## PF3D7_0322300 – O-acyltransferase, Plasmodium falciparum [O97295]

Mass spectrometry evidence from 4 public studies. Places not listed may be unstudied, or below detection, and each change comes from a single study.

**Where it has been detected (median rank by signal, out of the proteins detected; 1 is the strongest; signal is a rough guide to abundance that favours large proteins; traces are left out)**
* cultured cells (Plasmodium falciparum with Homo sapiens)  rank 520 of 2500 (1 study)
* gametocytes  rank 1500 of 4300 (1 study)
* cultured cells  rank 1900 of 3900 (2 studies, 1700 to 2100)
* asexual blood stage (Plasmodium falciparum with Homo sapiens)  rank 3200 of 5900 (1 study)